# Zea mays B6STY9 Salt tolerance protein

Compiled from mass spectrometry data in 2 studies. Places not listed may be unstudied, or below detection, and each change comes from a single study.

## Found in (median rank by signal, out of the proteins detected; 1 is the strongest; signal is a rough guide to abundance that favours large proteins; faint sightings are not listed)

  embryo; no. 390 of 1400 (1 study)
  callus; no. 800 of 1400 (1 study)
  root; no. 3000 of 5200 (1 study)

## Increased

  callus induced in culture from immature zygotic embryos of maize Tuxpeño VS-535 vs immature zygotic embryos of maize Tuxpeño VS-535; callus induced from immature embryo (one month) vs immature embryo: quantified only in Callus from immature (n=3)
  mature zygotic embryos of maize Tuxpeño VS-535 vs immature zygotic embryos of maize Tuxpeño VS-535; mature embryo vs immature embryo: quantified only in Mature embryo (n=3)